# Staphylococcus aureus NWMN_2251 Esterase-like protein

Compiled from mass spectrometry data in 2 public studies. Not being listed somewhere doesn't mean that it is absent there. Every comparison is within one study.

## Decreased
  nanopillar surface NW-850-5 vs smooth titanium control surface — Staphylococcus aureus Newman cells recovered from titanium discs after 24 h — 2x (n=3)
  crizotinib (0.5x MIC, 1 h) vs untreated — S. aureus Newman cultured in TSB — 6.5x (n=3)
  crizotinib (0.5x MIC, 2 h) vs untreated — S. aureus Newman cultured in TSB — 9.3x (n=3)